# Cubn – Cubilin homolog, Drosophila melanogaster

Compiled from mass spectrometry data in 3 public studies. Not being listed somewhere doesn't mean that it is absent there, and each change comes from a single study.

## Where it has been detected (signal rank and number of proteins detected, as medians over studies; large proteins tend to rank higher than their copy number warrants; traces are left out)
* midgut — rank 1000 of 2400 (1 study)
* prepupa — rank 1800 of 6900 (1 study)
* larva — rank 2600 of 5100 (2 studies, 1900 to 3300)